Mus musculus Ciapin1 Anamorsin [Q8WTY4] (entries 1 to 169 of 338)

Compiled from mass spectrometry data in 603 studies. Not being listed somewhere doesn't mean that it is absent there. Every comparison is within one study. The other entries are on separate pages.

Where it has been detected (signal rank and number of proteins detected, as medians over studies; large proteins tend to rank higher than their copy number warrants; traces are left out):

round spermatids; rank 410 of 6100 (2 studies, 370 to 450)
CGR8 cells; rank 520 of 6000 (1 study)
granulosa cells; rank 480 of 3200 (1 study)
retinal progenitor cells; rank 710 of 4700 (1 study)
Ba/F3 cells; rank 730 of 4900 (3 studies, 720 to 1600)
LM3 cells; rank 790 of 5800 (1 study)
NSC-34 cells; rank 830 of 6300 (1 study)
embryonic stem cells; rank 740 of 4900 (26 studies, middle half 550 to 890)
renal proximal tubule cells; rank 480 of 2000 (1 study)
Hepa 1-6 cells; rank 840 of 6100 (2 studies, 520 to 1200)
colon (Mus musculus with Citrobacter rodentium); rank 800 of 4700 (1 study)
Neuro-2a cells; rank 850 of 5200 (4 studies, 630 to 1100)
NCU10K cells; rank 700 of 3600 (1 study)
intestinal epithelial cells; rank 1000 of 7300 (1 study)
gastruloids; rank 850 of 5000 (1 study)
neuroblastoma tumor; rank 1100 of 8200 (2 studies, 870 to 1300)
mammary tumor cells; rank 630 of 2700 (1 study)
spermatocytes; rank 1000 of 7000 (1 study)
testis; rank 910 of 5200 (9 studies, middle half 860 to 1300)
pancreas; rank 1100 of 7000 (3 studies, 920 to 3700)
pluripotent stem cells; rank 1100 of 7000 (1 study)
spermatogonia; rank 1000 of 5900 (2 studies, 620 to 1400)
MutuDC cells; rank 1100 of 6400 (1 study)
C2C12 myoblasts; rank 580 of 1700 (1 study)
reticulocytes; rank 630 of 2000 (1 study)
BV-2 cells; rank 1100 of 6200 (3 studies, 1000 to 2000)
B16-F10 cells; rank 1200 of 7400 (1 study)
peripheral nerve; rank 790 of 2900 (1 study)
blood progenitor cells; rank 1400 of 8300 (1 study)
neural retina; rank 1200 of 6200 (2 studies, 1000 to 1400)
GT1-7 cells; rank 920 of 3700 (1 study)
neural progenitor cells; rank 1000 of 4600 (2 studies, 900 to 1200)
head; rank 1200 of 5800 (1 study)
hepatoma cells; rank 1400 of 8600 (1 study)
somites; rank 1300 of 7500 (1 study)
iKras PDAC cells; rank 1100 of 5100 (1 study)
brainstem; rank 1100 of 5000 (2 studies, 1000 to 1200)
Pfa1 cells; rank 1000 of 4100 (1 study)
posterior presomitic mesoderm; rank 1400 of 7400 (1 study)
lymph node T cells; rank 1400 of 7000 (1 study)
neocortex; rank 1200 of 5100 (1 study)
T cells; rank 1300 of 6100 (3 studies, 1300 to 1900)
oocytes; rank 1200 of 4700 (2 studies, 920 to 1400)
thalamus; rank 1600 of 8800 (1 study)
MH22a cells; rank 1300 of 6300 (1 study)
anterior presomitic mesoderm; rank 1500 of 7500 (1 study)
embryo head; rank 1500 of 7400 (1 study)
jejunum; rank 1600 of 7600 (2 studies, 720 to 2400)
AML cells; rank 1300 of 5600 (1 study)
leukemia stem cells; rank 1400 of 6100 (2 studies, 1200 to 1600)
MEF cells; rank 1300 of 5100 (1 study)
left atrium; rank 1300 of 5500 (1 study)
NIH-3T3 cells; rank 1200 of 4600 (8 studies, middle half 1200 to 1700)
E0771 cells; rank 1400 of 6000 (1 study)
blood basophils; rank 1100 of 3700 (1 study)
CD8+ T cells; rank 1500 of 6600 (13 studies, middle half 1300 to 2400)
Hoxb8 progenitor cells; rank 1300 of 4800 (1 study)
frontal cortex; rank 1400 of 5400 (2 studies, 1100 to 1700)
retina; rank 1300 of 4500 (10 studies, middle half 890 to 1600)
activated splenocytes; rank 1400 of 5000 (1 study)
hepatocytes; rank 1700 of 7600 (3 studies, 770 to 4900)
C2C12 cells; rank 1500 of 6100 (2 studies, 1400 to 1700)
bEnd.3 cells; rank 1400 of 5300 (2 studies, 1200 to 1600)
cytotoxic T cells; rank 1600 of 6600 (5 studies, 1300 to 2300)
AML12 cells; rank 1300 of 4100 (3 studies, 430 to 2000)
RAW264.7 cells; rank 1400 of 5100 (4 studies, 1300 to 2000)
cortical neurons (Mus musculus with West Nile virus); rank 1400 of 4800 (1 study)
muscle stem cells; rank 1700 of 6900 (1 study)
muscle-tendon junction; rank 1200 of 3400 (1 study)
cardiac outflow tract; rank 1600 of 6200 (1 study)
heart left ventricle; rank 1200 of 3500 (6 studies, 930 to 3100)
2-cell embryo; rank 970 of 2200 (1 study)
B16 cells; rank 1600 of 5600 (1 study)
embryonic cerebral cortex; rank 1600 of 6200 (2 studies, 780 to 2500)
8-cell embryo; rank 1000 of 2400 (1 study)
small cell lung cancer cells; rank 1600 of 5700 (1 study)
right ventricle; rank 1500 of 4800 (4 studies, 1100 to 1900)
lens; rank 1200 of 3100 (2 studies)
CLU177 cells; rank 1400 of 4100 (1 study)
embryo; rank 1600 of 5400 (2 studies, 1100 to 2100)
LLC cells; rank 1600 of 5500 (1 study)
J774A.1 cells; rank 1700 of 5900 (1 study)
soleus muscle; rank 1500 of 4500 (6 studies, 810 to 2600)
lung tumor; rank 1600 of 5000 (2 studies, 1400 to 1800)
3T3-L1 adipocytes; rank 1200 of 3000 (1 study)
MPC3 cells; rank 1100 of 2500 (1 study)
bone marrow; rank 1800 of 6200 (3 studies, 1700 to 2200)
diaphragm; rank 1800 of 6100 (1 study)
bone marrow-derived dendritic cells; rank 1300 of 3200 (1 study)
left ventricle; rank 1600 of 4800 (5 studies, 920 to 2000)
synovial fluid cells; rank 1300 of 3100 (1 study)
small intestine; rank 1800 of 6000 (2 studies, 1500 to 2100)
neural stem cells; rank 1500 of 4000 (3 studies, 560 to 1900)
midbrain; rank 1700 of 5100 (1 study)
heart infarct border zone; rank 1300 of 2900 (1 study)
cerebral cortex; rank 1900 of 6300 (11 studies, middle half 1700 to 2200)
spleen T cells; rank 1400 of 3300 (1 study)
1-cell embryo; rank 1200 of 2500 (1 study)
CD4+ T cells; rank 2000 of 7100 (7 studies, 1600 to 2500)
Th2 cells; rank 2000 of 7200 (2 studies, 1300 to 2700)
immortalized bone marrow-derived macrophages; rank 1600 of 4400 (5 studies, 1500 to 2700)
Hoxb8-FL cells; rank 1200 of 2600 (1 study)
full-grown oocytes; rank 1200 of 2200 (1 study)
heart; rank 1500 of 3700 (29 studies, middle half 1100 to 2000)
olfactory bulb; rank 1500 of 3600 (3 studies, 1100 to 2100)
femur; rank 2000 of 6200 (1 study)
fibroblasts; rank 2000 of 6400 (2 studies, 940 to 3100)
lung adenocarcinoma cells; rank 1900 of 5500 (1 study)
intestine; rank 2200 of 7600 (3 studies, 1800 to 2400)
C2C12 myotubes; rank 1500 of 3700 (4 studies, 1200 to 2900)
CT26 cells; rank 1200 of 2100 (1 study)
striatum; rank 1900 of 5700 (7 studies, 930 to 2900)
marginal zone B cells; rank 1800 of 4900 (1 study)
splenic marginal zone B cells; rank 1800 of 4900 (1 study)
bone marrow pro/pre-B cells; rank 1700 of 4200 (1 study)
cerebellum; rank 2000 of 5700 (8 studies, middle half 1400 to 2200)
brown adipose tissue; rank 1800 of 4600 (9 studies, middle half 1300 to 1900)
pancreatic cancer cells; rank 2200 of 7100 (1 study)
large intestine; rank 2300 of 7300 (1 study)
lung; rank 2100 of 6300 (13 studies, middle half 1800 to 3600)
hypothalamus; rank 2100 of 6000 (7 studies, 1500 to 3400)
natural killer cells; rank 1800 of 4600 (2 studies, 1700 to 1900)
activated B cells; rank 2400 of 7800 (2 studies, 2200 to 2600)
blood plasma; rank 1300 of 2400 (1 study)
blastocyst; rank 1800 of 4400 (3 studies, 1600 to 4000)
morula; rank 1600 of 3300 (1 study)
forebrain; rank 2400 of 7600 (1 study)
pancreatic islets; rank 2100 of 5900 (5 studies, 1300 to 4400)
spinal cord neural stem cells; rank 2000 of 5400 (1 study)
preCFU-E bone marrow progenitors; rank 1900 of 4400 (1 study)
KPK cells; rank 1700 of 3700 (1 study)
pelvis; rank 2200 of 6100 (1 study)
spinal cord stem cell cultures; rank 2000 of 4900 (1 study)
forearm bone; rank 2300 of 6400 (1 study)
cortico-hippocampal neurons; rank 1700 of 3800 (1 study)
brain; rank 2000 of 5100 (39 studies, middle half 1700 to 2400)
spleen; rank 2300 of 6600 (11 studies, middle half 2000 to 3200)
hematopoietic progenitor cells; rank 2300 of 6600 (1 study)
dentate gyrus granule cell layer; rank 1800 of 3700 (1 study)
hippocampal CA pyramidal cell layer; rank 1800 of 3800 (1 study)
N9 microglia; rank 2300 of 6300 (1 study)
nucleus accumbens; rank 2100 of 5400 (1 study)
embryonic fibroblasts; rank 2200 of 5500 (23 studies, middle half 1400 to 2800)
cancer-associated fibroblasts; rank 2100 of 5500 (1 study)
colon; rank 1900 of 4400 (8 studies, middle half 1900 to 2400)
muscle satellite cells; rank 1500 of 2700 (1 study)
RAW264.7 cells (Mus musculus with Streptococcus suis); rank 1600 of 2800 (1 study)
pre-B cells; rank 1600 of 3000 (2 studies, 1400 to 1800)
mast cells; rank 2400 of 6600 (1 study)
cortex; rank 1900 of 4200 (3 studies, 1600 to 2300)
MII oocytes; rank 2100 of 5200 (3 studies, 1100 to 3400)
late 2-cell embryo; rank 2200 of 5200 (2 studies, 1600 to 2800)
rectus femoris muscle; rank 1500 of 2700 (1 study)
lung neutrophils; rank 1900 of 3800 (1 study)
lineage-negative bone marrow cells; rank 1900 of 4000 (1 study)
pericytes; rank 2200 of 5000 (1 study)
cortical neurons; rank 2300 of 5500 (7 studies, 1400 to 2500)
prefrontal cortex; rank 2300 of 5600 (4 studies, 1100 to 3000)
gonadal adipose tissue; rank 2500 of 6400 (1 study)
mixed forebrain culture; rank 1800 of 3300 (1 study)
ventral tegmental area; rank 1800 of 3200 (1 study)
spinal cord; rank 1800 of 3400 (4 studies, 1100 to 2100)
oocytes and preimplantation embryos; rank 1600 of 2600 (1 study)
dentate gyrus; rank 2200 of 4700 (1 study)
cultured hippocampal neurons; rank 2100 of 4400 (1 study)
Hoxb8-derived macrophages; rank 2200 of 5100 (2 studies, 2200 to 2300)
liver; rank 2300 of 5300 (62 studies, middle half 1800 to 3000)
calvarial osteoblasts; rank 2200 of 4800 (1 study)
dorsal root ganglion; rank 2800 of 7900 (3 studies, 2500 to 3800)